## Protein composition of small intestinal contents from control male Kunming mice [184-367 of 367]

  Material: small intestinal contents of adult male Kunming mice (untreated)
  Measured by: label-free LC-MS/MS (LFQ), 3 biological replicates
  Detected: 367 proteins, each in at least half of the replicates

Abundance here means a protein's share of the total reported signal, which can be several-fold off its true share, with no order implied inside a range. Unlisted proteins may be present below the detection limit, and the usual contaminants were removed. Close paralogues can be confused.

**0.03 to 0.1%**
  Aco1 – Cytoplasmic aconitate hydratase
  Acox1 – Peroxisomal acyl-coenzyme A oxidase 1
  Adh5 – Alcohol dehydrogenase class-3
  Adk – Adenosine kinase
  Akr1a1 – Aldo-keto reductase family 1 member A1
  Akr7a2 – Aflatoxin B1 aldehyde reductase member 2
  Aldh2 – Aldehyde dehydrogenase, mitochondrial
  Aldh6a1 – Methylmalonate-semialdehyde/malonate-semialdehyde dehydrogenase [acylating], mitochondrial
  Apoa2 – Apolipoprotein A-II
  Arcn1 – Coatomer subunit delta
  Atic – Bifunctional purine biosynthesis protein ATIC
  Atp5pf – ATP synthase peripheral stalk subunit F6, mitochondrial
  Cdh17 – Cadherin-17
  Ces1c – Carboxylesterase 1C
  Ces2a – Pyrethroid hydrolase Ces2a
  Ces2e – Pyrethroid hydrolase Ces2e
  Cltc – Clathrin heavy chain 1
  Cmya5 – Cardiomyopathy-associated protein 5
  Cope – Coatomer subunit epsilon
  Cox4i1 – Cytochrome c oxidase subunit 4 isoform 1, mitochondrial
  Cox6b1 – Cytochrome c oxidase subunit 6B1
  Cpb1 – carboxypeptidase B1 (Tissue)
  Csrp1 – Cysteine and glycine-rich protein 1
  Ctnnb1 – Catenin beta-1
  Ddx17 – Probable ATP-dependent RNA helicase DDX17
  Dnpep – Aspartyl aminopeptidase
  Eef1g – Elongation factor 1-gamma
  Enpep – Glutamyl aminopeptidase
  Esd – S-formylglutathione hydrolase
  Fbp2 – Fructose-1,6-bisphosphatase isozyme 2
  Fkbp1a – Peptidyl-prolyl cis-trans isomerase FKBP1A
  Flnb – Filamin-B
  Glo1 – Lactoylglutathione lyase
  Gnpda1 – Glucosamine-6-phosphate deaminase 1
  Gspt1 – Eukaryotic peptide chain release factor GTP-binding subunit ERF3A
  H2-D1 – H-2 class I histocompatibility antigen, D-B alpha chain
  Hmga1 – High mobility group protein HMG-I/HMG-Y
  Hnrnpc – Heterogeneous nuclear ribonucleoproteins C1/C2
  Hnrnpf – Heterogeneous nuclear ribonucleoprotein F
  Hpx – Hemopexin
  Hspa9 – Stress-70 protein, mitochondrial
  Hyou1 – Hypoxia up-regulated protein 1
  Idh1 – Isocitrate dehydrogenase [NADP] cytoplasmic
  Krt20 – Keratin, type I cytoskeletal 20
  Lgals2 – Galectin-2
  Lima1 – LIM domain and actin-binding protein 1
  Lta4h – Leukotriene A-4 hydrolase
  Maoa – Amine oxidase [flavin-containing] A
  Mgst3 – Glutathione S-transferase 3, mitochondrial
  Mtnd4 – NADH-ubiquinone oxidoreductase chain 4
  Mtnd5 – NADH-ubiquinone oxidoreductase chain 5
  Muc13 – Mucin-13
  Mvp – Major vault protein
  Ndufab1 – Acyl carrier protein, mitochondrial
  Ndufb2 – NADH dehydrogenase [ubiquinone] 1 beta subcomplex subunit 2, mitochondrial
  Ogdh – 2-oxoglutarate dehydrogenase complex component E1
  Ola1 – Obg-like ATPase 1
  Otc – Ornithine transcarbamylase, mitochondrial
  Papss2 – Bifunctional 3'-phosphoadenosine 5'-phosphosulfate synthase 2
  Plec – Plectin
  Plin3 – Perilipin-3
  Pnliprp1 – Inactive pancreatic lipase-related protein 1
  Pnliprp2 – Pancreatic lipase-related protein 2
  Ppa1 – Inorganic pyrophosphatase
  Prdx3 – Thioredoxin-dependent peroxide reductase, mitochondrial
  Prpf19 – Pre-mRNA-processing factor 19
  Psma2 – Proteasome subunit alpha type-2
  Ptbp1 – Polypyrimidine tract-binding protein 1
  Rab1b – Ras-related protein Rab-1B
  Reg3b – Regenerating islet-derived protein 3-beta
  Reg3g – Regenerating islet-derived protein 3-gamma
  Rpl11 – Large ribosomal subunit protein uL5
  Rpl35 – Large ribosomal subunit protein uL29
  Rpl7a – Large ribosomal subunit protein eL8
  Rpl9 – Large ribosomal subunit protein uL6
  Rps10 – Small ribosomal subunit protein eS10
  Rps15a – Small ribosomal subunit protein uS8
  Rps26 – Small ribosomal subunit protein eS26
  Rps27 – Small ribosomal subunit protein eS27
  Rps8 – Small ribosomal subunit protein eS8
  Rrbp1 – Ribosome-binding protein 1
  Sec31a – Protein transport protein Sec31A
  Serpinb1a – Leukocyte elastase inhibitor A
  Sfpq – Splicing factor, proline- and glutamine-rich
  Slc5a1 – Sodium/glucose cotransporter 1
  Sod1 – Superoxide dismutase [Cu-Zn]
  Sod2 – Superoxide dismutase [Mn], mitochondrial
  Sord – Sorbitol dehydrogenase
  Spcs2 – Signal peptidase complex subunit 2
  Ssr1 – Translocon-associated protein subunit alpha
  Suox – Sulfite oxidase, mitochondrial
  Tagln – Transgelin
  Taldo1 – Transaldolase

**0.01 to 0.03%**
  2200002D01Rik – RIKEN cDNA 2200002D01 gene
  Aars1 – Alanine--tRNA ligase, cytoplasmic
  Aco2 – Aconitate hydratase, mitochondrial
  Actn1 – Alpha-actinin-1
  Akr1b1 – Aldo-keto reductase family 1 member B1
  Amy1 – Alpha-amylase 1
  Arhgdia – Rho GDP-dissociation inhibitor 1
  Asns – Asparagine synthetase [glutamine-hydrolyzing]
  Atp2a2/Atp2a1 – Sarcoplasmic/endoplasmic reticulum calcium ATPase 2
  Atp9a – Probable phospholipid-transporting ATPase IIA
  Cand1 – Cullin-associated NEDD8-dissociated protein 1
  Cast – Calpastatin
  Cisd1 – CDGSH iron-sulfur domain-containing protein 1
  Copa – Coatomer subunit alpha
  Copb2 – Coatomer subunit beta'
  Coro1a – Coronin-1A
  Cps1 – Carbamoyl-phosphate synthase [ammonia], mitochondrial
  Cpsf6 – Cleavage and polyadenylation specificity factor subunit 6
  Cryl1 – Lambda-crystallin homolog
  Ddost – Dolichyl-diphosphooligosaccharide--protein glycosyltransferase 48 kDa subunit
  Dlst – Dihydrolipoyllysine-residue succinyltransferase component of 2-oxoglutarate dehydrogenase complex, mitochondrial
  Dpysl2 – Dihydropyrimidinase-related protein 2
  Eef1d – Elongation factor 1-delta
  Eif2s3y/Eif2s3x – Eukaryotic translation initiation factor 2 subunit 3, Y-linked
  Eif5b – Eukaryotic translation initiation factor 5B
  Elavl1 – ELAV-like protein 1
  Enpp3 – Ectonucleotide pyrophosphatase/phosphodiesterase family member 3
  Enpp7 – Ectonucleotide pyrophosphatase/phosphodiesterase family member 7
  Espn – Espin
  Fasn – Fatty acid synthase
  Gatd3 – Glutamine amidotransferase-like class 1 domain-containing protein 3, mitochondrial
  Gatm – Glycine amidinotransferase, mitochondrial
  Gclc – Glutamate--cysteine ligase catalytic subunit
  Gk – Glycerol kinase
  Gpx1 – Glutathione peroxidase 1
  Hspe1 – 10 kDa heat shock protein, mitochondrial
  Ide – Insulin-degrading enzyme
  Lct – Lactase
  Lman2 – Vesicular integral-membrane protein VIP36
  Mapk1ip1l – MAPK-interacting and spindle-stabilizing protein-like
  Mast4 – Non-specific serine/threonine protein kinase
  Mat2a – S-adenosylmethionine synthase isoform type-2
  Me2/Me1/Me3 – NAD-dependent malic enzyme, mitochondrial
  Misp – Mitotic interactor and substrate of PLK1
  Naaladl1 – Aminopeptidase NAALADL1
  Ndufa3 – NADH dehydrogenase [ubiquinone] 1 alpha subcomplex subunit 3
  Ndufa8 – NADH dehydrogenase [ubiquinone] 1 alpha subcomplex subunit 8
  Ndufb8 – NADH dehydrogenase [ubiquinone] 1 beta subcomplex subunit 8, mitochondrial
  Ndufs1 – NADH-ubiquinone oxidoreductase 75 kDa subunit, mitochondrial
  Nnt – NAD(P) transhydrogenase, mitochondrial
  Pa2g4 – Proliferation-associated protein 2G4
  Pak2 – Serine/threonine-protein kinase PAK 2
  Pdia4 – Protein disulfide-isomerase A4
  Pfkp – ATP-dependent 6-phosphofructokinase, platelet type
  Pitpna/Pitpnb – Phosphatidylinositol transfer protein alpha isoform
  Ppid – Peptidyl-prolyl cis-trans isomerase D
  Ppp1cc/Ppp1ca – Serine/threonine-protein phosphatase PP1-gamma catalytic subunit
  Prdx4 – Peroxiredoxin-4
  Psma1 – Proteasome subunit alpha type-1
  Psme2 – Proteasome activator complex subunit 2
  Ptgr1 – Prostaglandin reductase 1
  Rnh1 – Ribonuclease inhibitor
  Rpl18 – Large ribosomal subunit protein eL18
  Rpn1 – Dolichyl-diphosphooligosaccharide--protein glycosyltransferase subunit 1
  Serpina1c/Serpina1e/Serpina1d/… – Alpha-1-antitrypsin 1-3
  Sri – Sorcin
  Sult1b1 – Sulfotransferase 1B1
  Txnrd1 – Thioredoxin reductase 1, cytoplasmic
  Uqcrb – Cytochrome b-c1 complex subunit 7
  Vwa5a – von Willebrand factor A domain-containing protein 5A
  Xdh – Xanthine dehydrogenase/oxidase
  Ybx1 – Y-box-binding protein 1
  Zg16 – Zymogen granule membrane protein 16

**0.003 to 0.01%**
  Acads – Short-chain specific acyl-CoA dehydrogenase, mitochondrial
  Aimp1 – Aminoacyl tRNA synthase complex-interacting multifunctional protein 1
  Cela2a – Chymotrypsin-like elastase family member 2A
  Col6a1 – Collagen alpha-1(VI) chain
  Eppk1 – Epiplakin
  Espl1 – Separin
  Fcgbp – Fc fragment of IgG-binding protein
  Gda – Guanine deaminase
  Hnrnpa2b1 – Heterogeneous nuclear ribonucleoproteins A2/B1
  Park7 – Parkinson disease protein 7 homolog
  Rasl2-9/Ran – GTP-binding nuclear protein Ran, testis-specific isoform
  Rbbp9 – Serine hydrolase RBBP9
  Rpl5 – Large ribosomal subunit protein uL18
  Skic8 – Superkiller complex protein 8
  Slc27a4 – Long-chain fatty acid transport protein 4
  Ugdh – UDP-glucose 6-dehydrogenase
  Uso1 – General vesicular transport factor p115
  Vcp – Transitional endoplasmic reticulum ATPase